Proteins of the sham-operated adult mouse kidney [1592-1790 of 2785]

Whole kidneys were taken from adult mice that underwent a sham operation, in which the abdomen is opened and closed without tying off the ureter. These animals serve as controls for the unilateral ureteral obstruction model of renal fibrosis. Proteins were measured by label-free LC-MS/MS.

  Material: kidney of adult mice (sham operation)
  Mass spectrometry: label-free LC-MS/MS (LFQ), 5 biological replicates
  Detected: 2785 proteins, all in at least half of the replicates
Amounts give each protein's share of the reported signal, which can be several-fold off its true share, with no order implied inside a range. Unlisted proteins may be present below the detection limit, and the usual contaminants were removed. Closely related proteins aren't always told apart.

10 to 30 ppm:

| gene name | name |
| --- | --- |
| Abcf1 | ATP-binding cassette sub-family F member 1 |
| Abi1 | Abl interactor 1 |
| Ablim1 | Actin-binding LIM protein 1 |
| Acbd3 | Golgi resident protein GCP60 |
| Actr1b | Beta-centractin |
| Ahnak | AHNAK nucleoprotein |
| Aimp1 | Aminoacyl tRNA synthase complex-interacting multifunctional protein 1 |
| Aimp2 | Aminoacyl tRNA synthase complex-interacting multifunctional protein 2 |
| Akr1e2 | 1,5-anhydro-D-fructose reductase |
| Amn | Protein amnionless |
| Ano6 | Anoctamin-6 |
| Anp32b | Acidic leucine-rich nuclear phosphoprotein 32 family member B |
| Anxa3 | Annexin A3 |
| Arfip1 | Arfaptin-1 |
| Arl1 | ADP-ribosylation factor-like protein 1 |
| Atox1 | Copper transport protein ATOX1 |
| Atp1b3 | Sodium/potassium-transporting ATPase subunit beta-3 |
| Bckdk | Branched-chain alpha-ketoacid dehydrogenase kinase |
| Bgn | Biglycan |
| Btf3 | Transcription factor BTF3 |
| Bub3 | Mitotic checkpoint protein BUB3 |
| C4b | Complement C4-B |
| Ca14 | Carbonic anhydrase 14 |
| Ca15 | Carbonic anhydrase 15 |
| Ca4 | Carbonic anhydrase 4 |
| Cald1 | Caldesmon 1 |
| Capn1 | Calpain-1 catalytic subunit |
| Capns1 | Calpain small subunit 1 |
| Cbx3 | Chromobox protein homolog 3 |
| Ccdc51 | Mitochondrial potassium channel |
| Cd47 | Leukocyte surface antigen CD47 |
| Cd63 | CD63 antigen |
| Cd82 | CD82 antigen |
| Cdhr5 | Cadherin-related family member 5 |
| Cdipt | CDP-diacylglycerol--inositol 3-phosphatidyltransferase |
| Ces1b | Carboxylic ester hydrolase |
| Ces2b | Carboxylic ester hydrolase |
| Chp1 | Calcineurin B homologous protein 1 |
| Cisd2 | CDGSH iron-sulfur domain-containing protein 2 |
| Clpb | Mitochondrial disaggregase |
| Clptm1 | Putative lipid scramblase CLPTM1 |
| Coa3 | Cytochrome c oxidase assembly factor 3 homolog, mitochondrial |
| Cops7a | COP9 signalosome complex subunit 7a |
| Coq6 | Ubiquinone biosynthesis monooxygenase COQ6, mitochondrial |
| Cox20 | Cytochrome c oxidase assembly protein COX20, mitochondrial |
| Cpq | Carboxypeptidase Q |
| Crk | Adapter molecule crk |
| Crym | Ketimine reductase mu-crystallin |
| Cstb | Cystatin-B |
| Cul2 | Cullin-2 |
| Cyb5r1 | NADH-cytochrome b5 reductase 1 |
| Dbnl | Drebrin-like protein |
| Des | Desmin |
| Dhrs7b | Dehydrogenase/reductase SDR family member 7B |
| Dnajc11 | DnaJ homolog subfamily C member 11 |
| Dnajc19 | Mitochondrial import inner membrane translocase subunit TIM14 |
| Dusp3 | Dual specificity protein phosphatase 3 |
| Eif1ax | Eukaryotic translation initiation factor 1A, X-chromosomal |
| Eif3g | Eukaryotic translation initiation factor 3 subunit G |
| Eif3h | Eukaryotic translation initiation factor 3 subunit H |
| Eif3k | Eukaryotic translation initiation factor 3 subunit K |
| Eif4b | Eukaryotic translation initiation factor 4B |
| Eif4g2 | Eukaryotic translation initiation factor 4 gamma 2 |
| Eif5b | Eukaryotic translation initiation factor 5B |
| Eif6 | Eukaryotic translation initiation factor 6 |
| Emc7 | Endoplasmic reticulum membrane protein complex subunit 7 |
| Eml2 | Echinoderm microtubule-associated protein-like 2 |
| Epb41l2 | Band 4.1-like protein 2 |
| Eps8l2 | Epidermal growth factor receptor kinase substrate 8-like protein 2 |
| Ewsr1 | RNA-binding protein EWS |
| Fam234a | Protein FAM234A |
| Farp1 | FERM, ARHGEF and pleckstrin domain-containing protein 1 |
| Fdx1 | Adrenodoxin, mitochondrial |
| Fdxr | NADPH:adrenodoxin oxidoreductase, mitochondrial |
| Fhit | Bis(5'-adenosyl)-triphosphatase |
| Fmo5 | Flavin-containing monooxygenase 5 |
| Galk2 | N-acetylgalactosamine kinase |
| Gcn1 | Stalled ribosome sensor GCN1 |
| Gfpt1 | Glutamine--fructose-6-phosphate aminotransferase [isomerizing] 1 |
| Ggct | Gamma-glutamylcyclotransferase |
| Glrx | Glutaredoxin-1 |
| Gnaq | Guanine nucleotide-binding protein G(q) subunit alpha |
| Gng5 | Guanine nucleotide-binding protein G(I)/G(S)/G(O) subunit gamma-5 |
| Gsta4 | Glutathione S-transferase A4 |
| Hacd3 | Very-long-chain (3R)-3-hydroxyacyl-CoA dehydratase 3 |
| Hrg | Histidine-rich glycoprotein |
| Hsd3b2 | 3 beta-hydroxysteroid dehydrogenase/Delta 5-->4-isomerase type 2 |
| Hsd3b4 | NADPH-dependent 3-keto-steroid reductase Hsd3b4 |
| Hspa4l | Heat shock 70 kDa protein 4L |
| Hydin | Hydrocephalus-inducing protein |
| Iqgap2 | Ras GTPase-activating-like protein IQGAP2 |
| Itpa | Inosine triphosphate pyrophosphatase |
| Khsrp | Far upstream element-binding protein 2 |
| M6pr | Cation-dependent mannose-6-phosphate receptor |
| Magt1 | Dolichyl-diphosphooligosaccharide--protein glycosyltransferase subunit MAGT1 |
| Map2k2 | Dual specificity mitogen-activated protein kinase kinase 2 |
| Mapre2 | Microtubule-associated protein RP/EB family member 2 |
| Marchf5 | E3 ubiquitin-protein ligase MARCHF5 |
| Mecp2 | Methyl-CpG-binding protein 2 |
| Mgll | Monoglyceride lipase |
| Micos13 | MICOS complex subunit MIC13 |
| Mogs | Mannosyl-oligosaccharide glucosidase |
| Mov10 | Putative helicase MOV-10 |
| Mpdu1 | Mannose-P-dolichol utilization defect 1 protein |
| Mpi | Mannose-6-phosphate isomerase |
| Mrpl22 | Large ribosomal subunit protein uL22m |
| Mrpl30 | Large ribosomal subunit protein uL30m |
| Mrpl43 | Large ribosomal subunit protein mL43 |
| Mrps26 | Small ribosomal subunit protein mS26 |
| Mrps34 | Small ribosomal subunit protein mS34 |
| Mrps7 | Small ribosomal subunit protein uS7m |
| Mtap | S-methyl-5'-thioadenosine phosphorylase |
| Mtpn | Myotrophin |
| Mvd | Diphosphomevalonate decarboxylase |
| Myl9 | Myosin regulatory light polypeptide 9 |
| Myo1b | Unconventional myosin-Ib |
| Neu1 | Sialidase-1 |
| Nop56 | Nucleolar protein 56 |
| Nt5c3a | Cytosolic 5'-nucleotidase 3A |
| Nudt21 | Cleavage and polyadenylation specificity factor subunit 5 |
| Ociad2 | OCIA domain-containing protein 2 |
| Oxsr1 | Serine/threonine-protein kinase OSR1 |
| Pcmt1 | Protein-L-isoaspartate(D-aspartate) O-methyltransferase |
| Pex16 | Peroxisomal membrane protein PEX16 |
| Phgdh | D-3-phosphoglycerate dehydrogenase |
| Pitpnb | Phosphatidylinositol transfer protein beta isoform |
| Plxnb2 | Plexin-B2 |
| Ppid | Peptidyl-prolyl cis-trans isomerase D |
| Ppp1r7 | Protein phosphatase 1 regulatory subunit 7 |
| Ppp5c | Serine/threonine-protein phosphatase 5 |
| Prpf8 | Pre-mRNA-processing-splicing factor 8 |
| Psmb8 | Proteasome subunit beta type-8 |
| Psmd8 | 26S proteasome non-ATPase regulatory subunit 8 |
| Purb | Transcriptional regulator protein Pur-beta |
| Pvalb | Parvalbumin alpha |
| Pxmp2 | Peroxisomal membrane protein 2 |
| Rab35 | Ras-related protein Rab-35 |
| Rab3ip | Rab-3A-interacting protein |
| Rab5b | Ras-related protein Rab-5B |
| Rala | Ras-related protein Ral-A |
| Rars2 | Probable arginine--tRNA ligase, mitochondrial |
| Rbm8a | RNA-binding protein 8A |
| Retsat | All-trans-retinol 13,14-reductase |
| Rmdn3 | Regulator of microtubule dynamics protein 3 |
| Rnaset2b/Rnaset2a | Ribonuclease T2-B |
| Rnpep | Aminopeptidase B |
| Rufy3 | Protein RUFY3 |
| Ruvbl1 | RuvB-like 1 |
| Sarnp | SAP domain-containing ribonucleoprotein |
| Sat2 | Thialysine N-epsilon-acetyltransferase |
| Scamp2 | Secretory carrier-associated membrane protein 2 |
| Sdf2 | Stromal cell-derived factor 2 |
| Sephs2 | Selenide, water dikinase 2 |
| Serpinb6 | Serpin B6 |
| Serpinb9 | Leukocyte elastase inhibitor |
| Sf3b3 | Splicing factor 3B subunit 3 |
| Sgta | Small glutamine-rich tetratricopeptide repeat-containing protein alpha |
| Sigirr | Single Ig IL-1-related receptor |
| Slc1a1 | Excitatory amino acid transporter 3 |
| Slc25a17 | Peroxisomal membrane protein PMP34 |
| Slc5a1 | Sodium/glucose cotransporter 1 |
| Slc5a11 | Sodium/myo-inositol cotransporter 2 |
| Smpd2 | Sphingomyelin phosphodiesterase 2 |
| Snrpe | Small nuclear ribonucleoprotein E |
| Snrpg | Small nuclear ribonucleoprotein G |
| Sntb2 | Beta-2-syntrophin |
| Snx9 | Sorting nexin-9 |
| Spcs1 | Signal peptidase complex subunit 1 |
| Spcs2 | Signal peptidase complex subunit 2 |
| Spg7 | Mitochondrial inner membrane m-AAA protease component paraplegin |
| Srp14 | Signal recognition particle 14 kDa protein |
| Srp68 | Signal recognition particle subunit SRP68 |
| Srprb | Signal recognition particle receptor subunit beta |
| Srrt | Serrate RNA effector molecule homolog |
| Srsf3 | Serine/arginine-rich splicing factor 3 |
| Sumo3/Sumo2 | Small ubiquitin-related modifier 3 |
| Synj2bp | Synaptojanin-2-binding protein |
| Tango2 | Transport and Golgi organization 2 homolog |
| Thap4 | Peroxynitrite isomerase THAP4 |
| Timm8a1 | Mitochondrial import inner membrane translocase subunit Tim8 A |
| Tmco1 | Calcium load-activated calcium channel |
| Tmem256 | Transmembrane protein 256 |
| Tmx1 | Thioredoxin-related transmembrane protein 1 |
| Tomm7 | Mitochondrial import receptor subunit TOM7 homolog |
| Tpd52l2 | Tumor protein D54 |
| Tra2b | Transformer-2 protein homolog beta |
| Tubb6 | Tubulin beta-6 chain |
| Txn2 | Thioredoxin, mitochondrial |
| Tysnd1 | Peroxisomal leader peptide-processing protease |
| Ube2k | Ubiquitin-conjugating enzyme E2 K |
| Ubxn1 | UBX domain-containing protein 1 |
| Uggt1 | UDP-glucose:glycoprotein glucosyltransferase 1 |
| Urod | Uroporphyrinogen decarboxylase |
| Ush1c | Harmonin |
| Vamp3/Vamp2 | Vesicle-associated membrane protein 3 |
| Vps4b | Vacuolar protein sorting-associated protein 4B |
| Wars1 | Tryptophan--tRNA ligase, cytoplasmic |
| Wdfy1 | WD repeat and FYVE domain-containing protein 1 |
| Ykt6 | Synaptobrevin homolog YKT6 |